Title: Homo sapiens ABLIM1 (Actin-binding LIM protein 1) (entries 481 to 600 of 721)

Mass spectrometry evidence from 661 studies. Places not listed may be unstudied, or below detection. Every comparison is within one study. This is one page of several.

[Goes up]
- differentiation day 4 (96 h) vs proliferating myoblasts (day -1) [immortalized human KM155C25 skeletal muscle satellite cells]: 3.2× (n=3)
- radioresistant vs parental (radiosensitive) [human MDA-MB-231 triple-negative breast cancer cells]: 1.5× (n=3)
- day 10 vs day 1 of differentiation, without IGF1 [primary human myotubes differentiated in culture from skeletal muscle myoblasts in serum-free medium]: 6.1× (n=4)
- day 10 vs day 1 of differentiation, with IGF1 [primary human myotubes differentiated in culture from skeletal muscle myoblasts in serum-free medium]: 4.6× (n=4)
- RMC-7977 (168 h) vs DMSO [human PANC-1 pancreatic cancer cells]: 1.5× (n=3)
- day 59 duct-like organoids vs day 13 pancreatic progenitors [pancreatic cells differentiated in vitro from human embryonic stem cell line HUES8]: 1.5× (n=3)
- day 3 vs day 0 of neuronal induction, 2D culture [human ReNcell neural stem cells differentiated into neurons]: 2× (n=2)
- day 8 vs day 0 of neuronal induction, 2D culture [human ReNcell neural stem cells differentiated into neurons]: 3.2× (n=2)
- day 18 vs day 0 of neuronal induction, 2D culture [human ReNcell neural stem cells differentiated into neurons]: 3.7× (n=2)
- day 3 vs day 0 of neuronal induction, 3D culture [human ReNcell neural stem cells differentiated into neurons]: 1.8× (n=2); this study has 2 more such comparisons
- palbociclib 6 days vs 2 days [human RPE1 cells arrested in G1 with palbociclib]: 1.4× (n=3)
- 500 nM decitabine vs untreated [human SKOV3-IP1 ovarian cancer cells]: 1.9× (n=3)
- day 90 vs day 60 [intact dorsal forebrain-enriched telencephalic organoids grown from human H9 embryonic stem cells]: 1.9× (n=3)
- MS chronic inactive lesion vs control white matter [laser-microdissected formalin-fixed post-mortem human brain tissue]: 4.2× (n=3)
- aging vs control [human WI-38 fibroblast cells]: 1.8×

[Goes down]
- adrenocortical tumour vs normal adrenal tissue [adrenal gland tissue from children]: 3.1× (n=32)
- SARS-CoV-2 infection vs mock [primary human brain astrocytes cultured from healthy cortical tissue]: 1.3× (n=3)
- HIV-1 and SARS-CoV-2 co-infection vs mock [primary human brain astrocytes cultured from healthy cortical tissue]: 1.3× (n=3)
- EBV infection (2 days) vs uninfected [primary B cells isolated from human peripheral blood and cultured]: 1.7× (n=3)
- EBV infection (4 days) vs uninfected [primary B cells isolated from human peripheral blood and cultured]: 1.9× (n=3)
- EBV infection (7 days) vs uninfected [primary B cells isolated from human peripheral blood and cultured]: 1.7× (n=3)
- EBV infection (14 days) vs uninfected [primary B cells isolated from human peripheral blood and cultured]: 1.9× (n=3)
- EBV infection (28 days) vs uninfected [primary B cells isolated from human peripheral blood and cultured]: 3.1× (n=3)
- adipogenic differentiation (14 days) vs undifferentiated [human bone marrow-derived mesenchymal stromal cells expanded in culture]: quantified only in MSC (n=5)
- 50 µM morphine (24 h) vs untreated [primary human brain microvascular endothelial cells grown in culture]: 1.7× (n=3)
- triple-negative breast tumor vs matched adjacent non-tumor tissue [surgically resected breast tissue from patients with triple-negative breast cancer]: 2.4× (n=9)
- BT-549 triple-negative breast cancer cells vs non-tumorigenic MCF-10A cells [human BT-549 breast cancer cells vs human MCF-10A breast epithelial cells]: 7.3× (n=9)
- FBL knockdown vs scrambled control, 48 h [cultured human cells]: 1.4× (n=3)
- rosiglitazone vs solvent control [adipocytes differentiated in culture from stromal vascular fraction cells of human subcutaneous adipose tissue]: 1.6× (n=7)
- active eosinophilic esophagitis vs controls without active disease [esophageal biopsies from people]: 4× (n=15)
- indisulam (24 h) vs DMSO [human HCT116 cells]: 1.7× (n=6)
- MG132 vs DMSO in complete medium [human HEK293T cells]: 1.6× (n=4)
- MG132 vs DMSO in cysteine-free medium [human HEK293T cells]: 1.7× (n=4)
- PLD3 knockout vs wild type [human HMC3 microglia cells]: 1.7× (n=3)
- MERS-CoV infection (24 h) vs mock [human Huh7 hepatoma cells]: 1.3× (n=3)
- day 3 of neuronal differentiation vs undifferentiated iPSCs [human KOLF2.1J iPSCs differentiated into neurons in culture]: 3.8× (n=5)
- day 7 of neuronal differentiation vs undifferentiated iPSCs [human KOLF2.1J iPSCs differentiated into neurons in culture]: 3.7× (n=5)
- day 10 of neuronal differentiation vs undifferentiated iPSCs [human KOLF2.1J iPSCs differentiated into neurons in culture]: 1.6× (n=5)
- HSV-1 (MOI 0.1, 5 days) vs mock infection [human iPSC-derived (KOLF2.1J) neurons differentiated for 21 days]: 1.9× (n=3)
- HSV-1 (MOI 1, 5 days) vs mock infection [human iPSC-derived (KOLF2.1J) neurons differentiated for 21 days]: 1.5× (n=3)
- day 4 of differentiation vs day 0 iPSCs [human Ff-I01 iPSCs differentiated into hepatocyte-like cells in 2D culture]: 2.4× (n=2)
- day 7 of differentiation vs day 0 iPSCs [human Ff-I01 iPSCs differentiated into hepatocyte-like cells in 2D culture]: 2× (n=3)
- day 9 of differentiation vs day 0 iPSCs [human Ff-I01 iPSCs differentiated into hepatocyte-like cells in 2D culture]: 1.6× (n=3)
- day 11 of differentiation vs day 0 iPSCs [human Ff-I01 iPSCs differentiated into hepatocyte-like cells in 2D culture]: 1.5× (n=3)
- LNCaP prostate cancer cells vs benign RWPE-1 cells, both in MEM [human LNCaP prostate cancer cells vs human RWPE-1 benign prostate epithelial cells]: 4.2× (n=3)
- 10 nM R1881 vs ethanol vehicle [human LNCaP cells grown in charcoal-stripped serum medium]: 2.8× (n=3)
- idiopathic pulmonary fibrosis vs control [lung tissue biopsies from adult patients]: 1.8× (n=11)
- lung tumor vs normal tumor-adjacent tissue [lung tissue of non-small cell lung cancer patients]: 2.4× (n=25)
- TGF-β1 (10 days) vs untreated [human MCF10A cells]: 1.5× (n=2)
- long-term estrogen-deprived (LTED) vs parental, both serum-starved and unstimulated [human MCF7 breast cancer cells]: 3.8× (n=3)
- long-term estrogen-deprived (LTED) cells in their own estrogen-free medium vs parental cells in normal medium [human MCF7 breast cancer cells]: 3× (n=3)
- long-term estrogen deprivation vs parental regular medium [human MCF7 breast cancer cells]: 2.7× (n=3)
- MDA-MB-231 triple-negative breast cancer cells vs non-tumorigenic MCF-10A cells [human MDA-MB-231 breast cancer cells vs human MCF-10A breast epithelial cells]: 2.4× (n=9)
- EZH2 inhibitor vs DMSO [human OCI-Ly18 diffuse large B cell lymphoma cells]: 5.1× (n=4)
- DOT1L inhibitor plus EZH2 inhibitor vs DMSO [human OCI-Ly18 diffuse large B cell lymphoma cells]: 1.7× (n=4)
- PC3 prostate cancer cells vs benign RWPE-1 cells, both in MEM [human PC3 prostate cancer cells vs human RWPE-1 benign prostate epithelial cells]: 4.9× (n=3)
- enlarged cells vs contact-inhibited cells, both in palbociclib for 6 days [human RPE1 cells arrested in G1 with palbociclib]: 1.4× (n=3)
- CTCF degradation by IAA (48 h) vs untreated [human SEM B-cell acute lymphoblastic leukemia cells carrying an auxin-inducible degron on CTCF]: 1.3× (n=3)
- differentiated vs undifferentiated, wild type [human SH-SY5Y neuroblastoma cells]: 4.1× (n=3)
- retinoic acid in 10% FBS for 6 days vs undifferentiated [human SH-SY5Y neuroblastoma cells]: 1.9× (n=3)
- retinoic acid then retinoic acid plus TPA in 10% FBS for 6 days vs undifferentiated [human SH-SY5Y neuroblastoma cells]: 1.9× (n=3)
- retinoic acid in 3% FBS for 6 days vs undifferentiated [human SH-SY5Y neuroblastoma cells]: 2.1× (n=3)
- retinoic acid then retinoic acid plus TPA in 3% FBS for 6 days vs undifferentiated [human SH-SY5Y neuroblastoma cells]: 1.8× (n=3)
- PIK3R2 siRNA vs nonspecific siRNA [human SKOV3 ovarian cancer cells]: 1.6× (n=3)
- SW620 vs SW480 cells [human SW620 colorectal adenocarcinoma cells vs human SW480 colorectal adenocarcinoma cells]: 1.5× (n=3)
- temozolomide for 10 days vs untreated [human U251 glioblastoma cells under continuous temozolomide treatment]: 1.7× (n=5)
- temozolomide for 13 days vs untreated [human U251 glioblastoma cells under continuous temozolomide treatment]: 1.6× (n=5)
- temozolomide for 21 days vs untreated [human U251 glioblastoma cells under continuous temozolomide treatment]: 2.1× (n=5)
- CPSF6 knockdown vs non-silencing control, both at 32 °C [human U-2 OS osteosarcoma cells]: 1.8× (n=4)
- 32 °C vs 37 °C in CPSF6 knockdown cells [human U-2 OS osteosarcoma cells]: 1.6× (n=4)
- DON vs untreated [human U937 promonocytic cells]: 1.6× (n=3)
- DON plus prostratin vs untreated [human U937 promonocytic cells]: 1.5× (n=3)
- 1 mM glyoxal (48 h) vs untreated [primary human umbilical vein endothelial cells (HUVEC)]: 1.6× (n=4)
- TBXT-inhibiting DARPin D4 vs control DARPin E3_5, both with non-targeting sgRNA [human UM-Chor1 chordoma cells expressing Cas9]: 1.6× (n=3)
- TBXT-inhibiting DARPin D4 vs control DARPin E3_5, both with IGFBP3 knockout [human UM-Chor1 chordoma cells expressing Cas9]: 1.6× (n=3)
- fibroid vs myometrium [uterine fibroid tissue from women undergoing surgery vs uterine myometrium tissue from women undergoing surgery for uterine fibroids]: 1.6× (n=39)

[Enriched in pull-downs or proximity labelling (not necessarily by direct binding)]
- CAR-BirA BioID vs control construct [streptavidin pull-downs from human 16HBE bronchial epithelial cells]: quantified only in CAR-BirA (n=4)
- V5-CT45 pull-down vs V5 alone [anti-V5 pull-downs from human COV318 ovarian cancer cells]: 2.9× (n=3)
- IL-23alpha co-IP vs empty vector, both UV-irradiated [co-immunoprecipitates from transfected human cells]: 4.7× (n=3)
- PLK1-3HA pull-down vs control pull-down [anti-HA pull-downs from human cultured cells arrested in mitosis with nocodazole and treated with BI-2536]: quantified only in PLK1-3HA (n=6)
- GSE1-V5 pull-down vs untagged control pull-down, both etoposide-treated [anti-V5 pull-downs from human HAP1 cells]: 2× (n=3)
- Kir2.1 wild-type BioID vs transmembrane control BioID [BirA*-FLAG bait BioID streptavidin pull-downs from human Flp-In T-REx 293 cells]: quantified only in Kir2.1 WT (n=3)
- Kir2.1 Δ314-315 mutant BioID vs transmembrane control BioID [BirA*-FLAG bait BioID streptavidin pull-downs from human Flp-In T-REx 293 cells]: quantified only in Kir2.1 mutant (n=3)
- MAGOH-Δ37 pull-down vs anti-FLAG control [anti-FLAG pull-downs from human HEK-293 cells]: 2.7× (n=3)
- TurboID::SQSTM1 pull-down vs TurboID alone [streptavidin pull-downs of biotinylated proteins from human HEK-293T cells transduced with lentiviral constructs]: 5.7× (n=4)
- RPL19-9xFLAG pull-down vs parental HEK293T pull-down [anti-FLAG pull-downs from human HEK293T cells]: 2.1× (n=4)
- BirA-alpha-catenin pull-down vs BirA empty vector [streptavidin pull-downs from human HLF hepatocellular carcinoma cells expressing doxycycline-induced BirA-tagged proteins]: 9.4× (n=3)
- anti-AAK1 IP from wild-type vs AAK1 knockout cells [anti-AAK1 immunoprecipitates from human hTERT RPE1 cells]: 14× (n=4)
- CCDC88A-ALK pull-down vs empty vector pull-down [affinity purifications from immortalized normal human astrocytes]: 3.6× (n=3)
- PPP1CB-ALK pull-down vs empty vector pull-down [affinity purifications from immortalized normal human astrocytes]: 2.3× (n=3)
- BirA-YAP pull-down vs BirA empty [streptavidin BioID pull-downs from human LX-2 hepatic stellate cells]: 3.5× (n=3)
- BirA-TAZ pull-down vs BirA empty [streptavidin BioID pull-downs from human LX-2 hepatic stellate cells]: 2× (n=3)

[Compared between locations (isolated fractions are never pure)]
- late vs early endosomes, infected without amphotericin B [Homo sapiens A549 cells]: 4.4× lower (n=3)
- density fraction 4 (endo-lysosomal-enriched EVs) vs fraction 1 (plasma membrane-enriched EVs) [extracellular vesicles isolated by density gradient from postmortem brain tissue of individuals with Alzheimer's disease]: 1.8× higher (n=8)
- MAIT cells vs non-MAIT CD3+ T cells [FACS-sorted T cell populations from peripheral blood of healthy adult volunteers]: 3× lower (n=3)
- MAIT cells vs non-MAIT CD8+ T cells [FACS-sorted T cell populations from peripheral blood of healthy adult volunteers]: 2.5× lower (n=3)
- nucleus vs cytoplasm in mock-infected cells [Homo sapiens cultured cells]: 44× higher (n=4)
- FOXJ1-positive vs FOXJ1-negative epithelium [laser-microdissected epithelial cells from human fallopian tube lesions and high-grade serous carcinoma]: 1.7× lower (n=25)
- fibroblasts vs iPSCs [Homo sapiens]: 1.5× lower (n=3)
- immortalized HCMEC/D3 cells vs primary HBMVEC [Homo sapiens]: 8.8× lower (n=3)
- microsomes vs cell lysate [human HEK293T cells expressing cleavable epitope-tagged SEC61b]: 1.3× lower (n=3)
- hepatic stellate cells vs hepatocytes [Homo sapiens]: 2.8× lower (n=3)
- HLE cells vs PH5CH hepatocytes [Homo sapiens]: 1.6× higher (n=3)
- HT-29 cells vs iPSCs [Homo sapiens]: 3.7× higher (n=3)
- HUVECs vs iPSCs [Homo sapiens]: 5× higher (n=3)
- KURAMOCHI vs OVSAHO cells [Homo sapiens]: 2.4× higher (n=6)
- KURAMOCHI vs NIHOVCAR3 cells [Homo sapiens]: 2.4× higher (n=6)
- KURAMOCHI vs CAOV3 cells [Homo sapiens]: 4.9× higher (n=6)
- nucleus vs whole cell input [human neural stem cells]: 2.4× higher (n=4)
- nucleus vs cytosol [human neural stem cells]: 2.2× higher (n=4)
- islets vs exocrine tissue, non-pregnant [Homo sapiens]: 2.1× higher (n=6)
- regulatory T cells vs conventional CD4+ T cells [Homo sapiens]: 1.8× lower (n=3)
- RKO cells vs iPSCs [Homo sapiens]: 2.1× lower (n=3)
- skull vs pelvis [Homo sapiens]: 2.4× lower (n=15)
- fibroblast-like synoviocytes vs mesenchymal stromal cells [Homo sapiens]: 3.9× higher (n=5)
- whole adipose tissue vs stromal vascular fraction [Homo sapiens]: 1.8× higher (n=7)

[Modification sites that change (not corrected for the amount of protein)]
- K101 acetylation (O14639): MS-275 (3 µM, 24 h) vs untreated [human HAP1 cells]: 1.3× higher (n=3)
- S110 phosphorylation (J3QSX6): DYRK1A(WT)-SFB overexpression vs parental [human RPE-1 retinal pigment epithelial cells]: 2.3× higher (n=4)
- S110 phosphorylation (J3QSX6): kinase-dead DYRK1A(K188R)-SFB vs wild-type DYRK1A-SFB overexpression [human RPE-1 retinal pigment epithelial cells]: 1.8× lower (n=4)
- S113 phosphorylation (J3QSX6): DYRK1A(WT)-SFB overexpression vs parental [human RPE-1 retinal pigment epithelial cells]: 2.1× higher (n=4)